Membrane phospholipids in cultured human subcutaneous adipocytes, negative-ion LC-MS

Preadipocytes from the abdominal subcutaneous fat of a single donor were differentiated in culture into mature adipocytes over 14 days. They were transfected three times with a non-targeting control siRNA, so these cells serve as the baseline for gene-knockdown experiments. Lipids were extracted and analysed by reversed-phase LC-MS in negative-ion mode, which suits acidic and ethanolamine phospholipids.

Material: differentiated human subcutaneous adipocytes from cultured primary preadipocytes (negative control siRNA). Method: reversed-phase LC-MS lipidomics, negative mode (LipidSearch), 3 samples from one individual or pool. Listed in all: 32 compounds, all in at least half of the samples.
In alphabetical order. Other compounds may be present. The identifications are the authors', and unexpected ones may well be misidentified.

PE 16:0_20:4; PE 16:1_18:1; PE 18:0_20:4; PE 18:0_22:3; PE 18:0_22:4; PE 18:0_22:5; PE 18:1_20:4; PE O-16:1_16:1; PE O-16:1_18:1; PE O-16:1_20:4; PE O-16:1_22:6; PE O-17:1_20:4; PE O-18:1_18:1; PE O-18:1_20:3; PE O-18:1_20:4; PE O-18:1_22:4; PE O-18:1_22:6; PE O-18:2_18:1; PE O-18:2_20:4; PE O-18:2_22:4; PE O-18:2_22:5; PE O-18:2_22:6; PI 16:0_16:1; PI 18:0_18:1; PI 18:0_20:3; PI 18:0_22:4; PI 18:0_22:5; PS 16:0_16:1.
PS 18:0_22:5; PS 18:0_22:6; PS 18:1_18:1; PS 18:1_20:1.

The species listed are phosphatidylethanolamines, phosphatidylinositols and phosphatidylserines. Many of the phosphatidylethanolamines are ether-linked (O-) forms, which can include plasmalogens. Arachidonoyl (20:4) and docosahexaenoyl (22:6) chains recur among the ethanolamine species.